Phosphosite changes in human NCI-H358 lung cancer cells after 24 h of the KRAS G12C inhibitor MRTX1257 [1-200 of 2404]

NCI-H358 is a human non-small cell lung carcinoma line driven by a KRAS G12C mutation. MRTX1257 binds covalently to the mutant cysteine and locks KRAS in its inactive GDP-bound state, which shuts down signalling through the RAF-MEK-ERK cascade. Cells were exposed to 20 nM MRTX1257 or to DMSO vehicle for 24 hours, and phosphopeptides were enriched from whole-cell digests and quantified with isobaric tags.

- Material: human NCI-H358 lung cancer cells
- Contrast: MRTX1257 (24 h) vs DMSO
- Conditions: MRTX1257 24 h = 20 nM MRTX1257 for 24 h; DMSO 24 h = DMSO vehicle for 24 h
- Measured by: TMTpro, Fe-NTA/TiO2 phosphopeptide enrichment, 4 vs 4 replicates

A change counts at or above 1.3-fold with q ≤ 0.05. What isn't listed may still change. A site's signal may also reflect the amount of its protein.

Of 10904 phosphorylation sites compared, 820 were higher and 1584 lower in “MRTX1257 24 h” than in “DMSO 24 h”.

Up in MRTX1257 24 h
symbol,site,accession,protein,fold,replicates agreeing
REPS1,S540,Q96D71,RalBP1-associated Eps domain-containing protein 1,4.5-fold,4/4
FILIP1L,S791,Q4L180,Filamin A-interacting protein 1-like,3.8-fold,4/4
ZRANB2,S280,O95218,Zinc finger Ran-binding domain-containing protein 2,3.8-fold,4/4
EEF2,T57,P13639,Elongation factor 2,3.7-fold,4/4
FKBP15,S1162,Q5T1M5,FK506-binding protein 15,3.7-fold,4/4
FKBP15,S1164,Q5T1M5,FK506-binding protein 15,3.4-fold,4/4
CDKN1B,S10,P46527,Cyclin-dependent kinase inhibitor 1B,3.4-fold,4/4
AHNAK,S5866,Q09666,Neuroblast differentiation-associated protein AHNAK,3.3-fold,4/4
PDCD4,S68,Q53EL6,Programmed cell death protein 4,3.2-fold,4/4
WIPI2,S388,Q9Y4P8,WD repeat domain phosphoinositide-interacting protein 2,3.1-fold,4/4
GTF2F1,S433,P35269,General transcription factor IIF subunit 1,2.9-fold,4/4
PDCD4,S94,Q53EL6,Programmed cell death protein 4,2.9-fold,4/4
RB1CC1,S1222,Q8TDY2,RB1-inducible coiled-coil protein 1,2.8-fold,4/4
TJP3,S339,O95049,Tight junction protein ZO-3,2.7-fold,4/4
TPPP,S160,O94811,Tubulin polymerization-promoting protein,2.6-fold,4/4
TJP3,S112,O95049,Tight junction protein ZO-3,2.5-fold,4/4
AFDN,S1172,P55196,Afadin,2.5-fold,4/4
GTF3C1,S1068,Q12789,General transcription factor 3C polypeptide 1,2.5-fold,4/4
ARHGAP24,S415,Q8N264,Rho GTPase-activating protein 24,2.5-fold,4/4
C2CD5,S659,Q86YS7,C2 domain-containing protein 5,2.4-fold,4/4
SRRM2,S1694,Q9UQ35,Serine/arginine repetitive matrix protein 2,2.4-fold,4/4
SRRM1,S530,Q8IYB3,Serine/arginine repetitive matrix protein 1,2.4-fold,4/4
NOP58,S502,Q9Y2X3,Nucleolar protein 58,2.3-fold,4/4
ZNF608,S627,Q9ULD9,Zinc finger protein 608,2.3-fold,4/4
RB1CC1,S644,Q8TDY2,RB1-inducible coiled-coil protein 1,2.3-fold,4/4
VCPIP1,S747,Q96JH7,Deubiquitinating protein VCPIP1,2.3-fold,4/4
SRRM2,S1693,Q9UQ35,Serine/arginine repetitive matrix protein 2,2.3-fold,4/4
CNKSR1,S314,Q969H4,Connector enhancer of kinase suppressor of ras 1,2.3-fold,4/4
ARHGEF17,S929,Q96PE2,Rho guanine nucleotide exchange factor 17,2.3-fold,4/4
TJP3,S203,O95049,Tight junction protein ZO-3,2.3-fold,4/4
TJP3,S164,O95049,Tight junction protein ZO-3,2.2-fold,4/4
NUP214,S430,P35658,Nuclear pore complex protein Nup214,2.2-fold,4/4
AHNAK,S5863,Q09666,Neuroblast differentiation-associated protein AHNAK,2.2-fold,4/4
SYTL5,T247,Q8TDW5,Synaptotagmin-like protein 5,2.2-fold,4/4
PDHA1,S232,P08559,"Pyruvate dehydrogenase E1 component subunit alpha, somatic form, mitochondrial",2.2-fold,4/4
METTL3,S50,Q86U44,N(6)-adenosine-methyltransferase catalytic subunit METTL3,2.2-fold,4/4
BUD13,T135,Q9BRD0,BUD13 homolog,2.1-fold,4/4
ADD3,S681,Q9UEY8,Gamma-adducin,2.1-fold,4/4
BCL6,S457,P41182,B-cell lymphoma 6 protein,2.1-fold,4/4
PPP6R3,T631,Q5H9R7,Serine/threonine-protein phosphatase 6 regulatory subunit 3,2.1-fold,4/4
BCL6,S404,P41182,B-cell lymphoma 6 protein,2.1-fold,4/4
TP53I11,S14,O14683,Tumor protein p53-inducible protein 11,2.1-fold,4/4
WNK1,S2029,Q9H4A3,Serine/threonine-protein kinase WNK1,2.1-fold,4/4
TJP3,S856,O95049,Tight junction protein ZO-3,2.1-fold,4/4
CIC,S2291,Q96RK0,Protein capicua homolog,2.1-fold,4/4
ZNF34,S113,Q8IZ26,Zinc finger protein 34,2.1-fold,4/4
ATXN2,S478,Q99700,Ataxin-2,2.1-fold,4/4
ZC3HC1,S410,Q86WB0,Zinc finger C3HC-type protein 1,2.1-fold,4/4
DOP1B,S714,Q9Y3R5,Protein DOP1B,2.1-fold,4/4
ZNF608,S1430,Q9ULD9,Zinc finger protein 608,2.1-fold,4/4
PRRC2A,S1089,P48634,Protein PRRC2A,2.1-fold,4/4
WAPL,S221,Q7Z5K2,Wings apart-like protein homolog,2-fold,4/4
ACIN1,T1332,Q9UKV3,Apoptotic chromatin condensation inducer in the nucleus,2-fold,4/4
LIMCH1,S217,Q9UPQ0,LIM and calponin homology domains-containing protein 1,2-fold,4/4
ATP2B1,S1178,P20020,Plasma membrane calcium-transporting ATPase 1,2-fold,4/4
TBC1D4,S591,O60343,TBC1 domain family member 4,2-fold,4/4
RBBP8NL,S262,Q8NC74,RBBP8 N-terminal-like protein,2-fold,4/4
NCOA2,S699,Q15596,Nuclear receptor coactivator 2,2-fold,4/4
TJP3,S378,O95049,Tight junction protein ZO-3,2-fold,4/4
ZNF185,T158,O15231,Zinc finger protein 185,2-fold,4/4
SRRM1,S402,Q8IYB3,Serine/arginine repetitive matrix protein 1,2-fold,4/4
TJP3,S591,O95049,Tight junction protein ZO-3,2-fold,4/4
C2CD5,S661,Q86YS7,C2 domain-containing protein 5,2-fold,4/4
SRRM2,S1674,Q9UQ35,Serine/arginine repetitive matrix protein 2,2-fold,4/4
FOXA1,S331,P55317,Hepatocyte nuclear factor 3-alpha,2-fold,4/4
DCLK1,S307,O15075,Serine/threonine-protein kinase DCLK1,2-fold,4/4
SYNPO2,S365,Q9UMS6,Synaptopodin-2,2-fold,4/4
ZC3H4,S1269,Q9UPT8,Zinc finger CCCH domain-containing protein 4,2-fold,4/4
RASAL2,S928,Q9UJF2,Ras GTPase-activating protein nGAP,2-fold,4/4
NCOR1,S1472,O75376,Nuclear receptor corepressor 1,2-fold,4/4
SYNPO2,S902,Q9UMS6,Synaptopodin-2,2-fold,4/4
CASKIN2,S927,Q8WXE0,Caskin-2,1.9-fold,4/4
PLEKHA7,S485,Q6IQ23,Pleckstrin homology domain-containing family A member 7,1.9-fold,4/4
PLEKHA7,S867,Q6IQ23,Pleckstrin homology domain-containing family A member 7,1.9-fold,4/4
TP53BP1,S993,Q12888,TP53-binding protein 1,1.9-fold,4/4
SYNPO2,S363,Q9UMS6,Synaptopodin-2,1.9-fold,4/4
BCL9,T115,O00512,B-cell CLL/lymphoma 9 protein,1.9-fold,4/4
ARHGEF17,S930,Q96PE2,Rho guanine nucleotide exchange factor 17,1.9-fold,4/4
CHAMP1,S284,Q96JM3,Chromosome alignment-maintaining phosphoprotein 1,1.9-fold,4/4
PHC3,S272,Q8NDX5,Polyhomeotic-like protein 3,1.9-fold,4/4
TJP3,S319,O95049,Tight junction protein ZO-3,1.9-fold,4/4
POLR1F,T322,Q3B726,DNA-directed RNA polymerase I subunit RPA43,1.9-fold,4/4
KRI1,S628,Q8N9T8,Protein KRI1 homolog,1.9-fold,4/4
ZNF608,S1453,Q9ULD9,Zinc finger protein 608,1.9-fold,4/4
IBTK,S1004,Q9P2D0,Inhibitor of Bruton tyrosine kinase,1.9-fold,4/4
ARHGAP5,S1173,Q13017,Rho GTPase-activating protein 5,1.9-fold,4/4
EML3,S161,Q32P44,Echinoderm microtubule-associated protein-like 3,1.9-fold,4/4
FNBP1L,S501,Q5T0N5,Formin-binding protein 1-like,1.9-fold,4/4
PCNP,T139,Q8WW12,PEST proteolytic signal-containing nuclear protein,1.9-fold,4/4
OSTF1,S213,Q92882,Osteoclast-stimulating factor 1,1.9-fold,4/4
TBC1D4,S754,O60343,TBC1 domain family member 4,1.9-fold,4/4
NFATC4,S5,Q14934,"Nuclear factor of activated T-cells, cytoplasmic 4",1.9-fold,4/4
ACACA,S1259,Q13085,Acetyl-CoA carboxylase 1,1.8-fold,4/4
BCLAF1,S125,Q9NYF8,Bcl-2-associated transcription factor 1,1.8-fold,4/4
PPP1R13L,S280,Q8WUF5,RelA-associated inhibitor,1.8-fold,4/4
ERBB3,S686,P21860,Receptor tyrosine-protein kinase erbB-3,1.8-fold,4/4
TSC22D4,S165,Q9Y3Q8,TSC22 domain family protein 4,1.8-fold,4/4
TLE1,T312,Q04724,Transducin-like enhancer protein 1,1.8-fold,4/4
PHF2,S905,O75151,Lysine-specific demethylase PHF2,1.8-fold,4/4
IRF2BPL,S659,Q9H1B7,Probable E3 ubiquitin-protein ligase IRF2BPL,1.8-fold,4/4

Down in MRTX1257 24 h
gene,residue,accession,name,fold,replicates agreeing
UBR4,S1762,Q5T4S7,E3 ubiquitin-protein ligase UBR4,7.3-fold,4/4
TUT1,S644,Q9H6E5,Speckle targeted PIP5K1A-regulated poly(A) polymerase,7.3-fold,4/4
UCK2,S256,Q9BZX2,Uridine-cytidine kinase 2,7-fold,4/4
ETV4,S101,P43268,ETS translocation variant 4,6.3-fold,4/4
CCDC86,S217,Q9H6F5,Coiled-coil domain-containing protein 86,5.7-fold,4/4
AHNAK,S135,Q09666,Neuroblast differentiation-associated protein AHNAK,5.4-fold,4/4
EPHA2,T898,P29317,Ephrin type-A receptor 2,5.4-fold,4/4
UCK2,S254,Q9BZX2,Uridine-cytidine kinase 2,5.3-fold,4/4
PLEC,S4408,Q15149,Plectin,5.2-fold,4/4
CLSPN,S704,Q9HAW4,Claspin,5-fold,4/4
SSR1,S281,P43307,Translocon-associated protein subunit alpha,5-fold,4/4
CLSPN,S810,Q9HAW4,Claspin,4.9-fold,4/4
CLSPN,S1289,Q9HAW4,Claspin,4.6-fold,4/4
UBR4,T1761,Q5T4S7,E3 ubiquitin-protein ligase UBR4,4.4-fold,4/4
RB1,S807,P06400,Retinoblastoma-associated protein,4.3-fold,4/4
SLBP,T62,Q14493,Histone RNA hairpin-binding protein,4.3-fold,4/4
CLSPN,S764,Q9HAW4,Claspin,4.2-fold,4/4
CLSPN,S83,Q9HAW4,Claspin,4.1-fold,4/4
ATAD2,S342,Q6PL18,ATPase family AAA domain-containing protein 2,4.1-fold,4/4
LYAR,S258,Q9NX58,Cell growth-regulating nucleolar protein,4-fold,4/4
SLC20A1,S335,Q8WUM9,Sodium-dependent phosphate transporter 1,3.9-fold,4/4
HACD3,S135,Q9P035,Very-long-chain (3R)-3-hydroxyacyl-CoA dehydratase 3,3.9-fold,4/4
SKA3,S119,Q8IX90,Spindle and kinetochore-associated protein 3,3.8-fold,4/4
FOXA2,S223,Q9Y261,Hepatocyte nuclear factor 3-beta,3.8-fold,4/4
SLC9A1,S703,P19634,Sodium/hydrogen exchanger 1,3.8-fold,4/4
EIF4B,S424,P23588,Eukaryotic translation initiation factor 4B,3.8-fold,4/4
AHNAK,S5780,Q09666,Neuroblast differentiation-associated protein AHNAK,3.7-fold,4/4
FOXA2,S309,Q9Y261,Hepatocyte nuclear factor 3-beta,3.7-fold,4/4
FLNA,S968,P21333,Filamin-A,3.7-fold,4/4
RSL1D1,S427,O76021,Ribosomal L1 domain-containing protein 1,3.7-fold,4/4
FOXA2,S303,Q9Y261,Hepatocyte nuclear factor 3-beta,3.6-fold,4/4
KIF21A,S855,Q7Z4S6,Kinesin-like protein KIF21A,3.6-fold,4/4
RB1,S795,P06400,Retinoblastoma-associated protein,3.6-fold,4/4
BTRC,S127,Q9Y297,F-box/WD repeat-containing protein 1A,3.6-fold,4/4
RBM34,S14,P42696,RNA-binding protein 34,3.5-fold,4/4
POLR1F,S316,Q3B726,DNA-directed RNA polymerase I subunit RPA43,3.5-fold,4/4
ARHGAP5,S1195,Q13017,Rho GTPase-activating protein 5,3.5-fold,4/4
NSD2,T115,O96028,Histone-lysine N-methyltransferase NSD2,3.5-fold,4/4
ATAD2,S41,Q6PL18,ATPase family AAA domain-containing protein 2,3.5-fold,4/4
SUPT16H,S1023,Q9Y5B9,FACT complex subunit SPT16,3.4-fold,4/4
HERC1,S1406,Q15751,Probable E3 ubiquitin-protein ligase HERC1,3.4-fold,4/4
EHBP1,S1058,Q8NDI1,EH domain-binding protein 1,3.4-fold,4/4
EIF4B,S445,P23588,Eukaryotic translation initiation factor 4B,3.4-fold,4/4
CCNE2,S21,O96020,G1/S-specific cyclin-E2,3.4-fold,4/4
ZC3H13,S1364,Q5T200,Zinc finger CCCH domain-containing protein 13,3.4-fold,4/4
CDC6,S54,Q99741,Cell division control protein 6 homolog,3.4-fold,4/4
PCM1,S1435,Q15154,Pericentriolar material 1 protein,3.4-fold,4/4
EHBP1,S649,Q8NDI1,EH domain-binding protein 1,3.3-fold,4/4
KIF4A,T803,O95239,Chromosome-associated kinesin KIF4A,3.3-fold,4/4
NFIL3,S301,Q16649,Nuclear factor interleukin-3-regulated protein,3.3-fold,4/4
H1-4,T18,P10412,Histone H1.4,3.3-fold,4/4
TERF1,T371,P54274,Telomeric repeat-binding factor 1,3.3-fold,4/4
LAD1,S64,O00515,Ladinin-1,3.3-fold,4/4
ZNF280C,T185,Q8ND82,Zinc finger protein 280C,3.3-fold,4/4
PLEC,S2039,Q15149,Plectin,3.3-fold,4/4
NIFK,T223,Q9BYG3,MKI67 FHA domain-interacting nucleolar phosphoprotein,3.3-fold,4/4
RRP1B,S736,Q14684,Ribosomal RNA processing protein 1 homolog B,3.3-fold,4/4
RECQL4,S27,O94761,ATP-dependent DNA helicase Q4,3.3-fold,4/4
LYAR,S276,Q9NX58,Cell growth-regulating nucleolar protein,3.2-fold,4/4
DTL,S679,Q9NZJ0,Denticleless protein homolog,3.2-fold,4/4
MED13L,S2083,Q71F56,Mediator of RNA polymerase II transcription subunit 13-like,3.2-fold,4/4
EIF4B,T420,P23588,Eukaryotic translation initiation factor 4B,3.2-fold,4/4
PALLD,S893,Q8WX93,Palladin,3.2-fold,4/4
DTL,T429,Q9NZJ0,Denticleless protein homolog,3.2-fold,4/4
ZC3HC1,T28,Q86WB0,Zinc finger C3HC-type protein 1,3.2-fold,4/4
RBL1,S650,P28749,Retinoblastoma-like protein 1,3.2-fold,4/4
AHCTF1,T1257,Q8WYP5,Protein ELYS,3.2-fold,4/4
OBI1,S210,Q5W0B1,ORC ubiquitin ligase 1,3.2-fold,4/4
TCEA1,S81,P23193,Transcription elongation factor A protein 1,3.2-fold,4/4
H1-2,T146,P16403,Histone H1.2,3.1-fold,4/4
CTDSPL2,S28,Q05D32,CTD small phosphatase-like protein 2,3.1-fold,4/4
TRIP12,S154,Q14669,E3 ubiquitin-protein ligase TRIP12,3.1-fold,4/4
LIMA1,S225,Q9UHB6,LIM domain and actin-binding protein 1,3.1-fold,4/4
EPHA2,Y594,P29317,Ephrin type-A receptor 2,3.1-fold,4/4
MRTFB,S66,Q9ULH7,Myocardin-related transcription factor B,3.1-fold,4/4
ORC1,S273,Q13415,Origin recognition complex subunit 1,3.1-fold,4/4
PHLDA2,S42,Q53GA4,Pleckstrin homology-like domain family A member 2,3-fold,4/4
ORC6,T195,Q9Y5N6,Origin recognition complex subunit 6,3-fold,4/4
H1-4,T146,P10412,Histone H1.4,3-fold,4/4
KDM2B,S768,Q8NHM5,Lysine-specific demethylase 2B,3-fold,4/4
UBAP1,S146,Q9NZ09,Ubiquitin-associated protein 1,3-fold,4/4
TNS4,S350,Q8IZW8,Tensin-4,3-fold,4/4
NES,S680,P48681,Nestin,3-fold,4/4
EI24,S330,O14681,Etoposide-induced protein 2.4 homolog,3-fold,4/4
CD2AP,S232,Q9Y5K6,CD2-associated protein,3-fold,4/4
SUPT16H,S1026,Q9Y5B9,FACT complex subunit SPT16,2.9-fold,4/4
DTL,S478,Q9NZJ0,Denticleless protein homolog,2.9-fold,4/4
RFC1,T506,P35251,Replication factor C subunit 1,2.9-fold,4/4
TBC1D4,S588,O60343,TBC1 domain family member 4,2.9-fold,4/4
TANC2,S22,Q9HCD6,Protein TANC2,2.9-fold,4/4
H1-0,T153,P07305,Histone H1.0,2.9-fold,4/4
RRP36,S73,Q96EU6,Ribosomal RNA processing protein 36 homolog,2.9-fold,4/4
CHEK1,S280,O14757,Serine/threonine-protein kinase Chk1,2.9-fold,4/4
RBL2,S400,Q08999,Retinoblastoma-like protein 2,2.9-fold,4/4
NUCKS1,S181,Q9H1E3,Nuclear ubiquitous casein and cyclin-dependent kinase substrate 1,2.9-fold,4/4
ATXN2L,S111,Q8WWM7,Ataxin-2-like protein,2.9-fold,4/4
GTSE1,S496,Q9NYZ3,G2 and S phase-expressed protein 1,2.9-fold,4/4
H1-4,S187,P10412,Histone H1.4,2.9-fold,4/4
RBL1,S975,P28749,Retinoblastoma-like protein 1,2.9-fold,4/4
FLII,S436,Q13045,Protein flightless-1 homolog,2.8-fold,4/4

Phosphorylation falls on ETV4, a transcription factor driven by ERK signalling, on the CDK site S807 of RB1, and on several claspin sites, which fits reduced MAPK output and slower cell-cycle progression. Site-level changes were not corrected for changes in protein amount, so some may reflect altered expression rather than altered phosphorylation.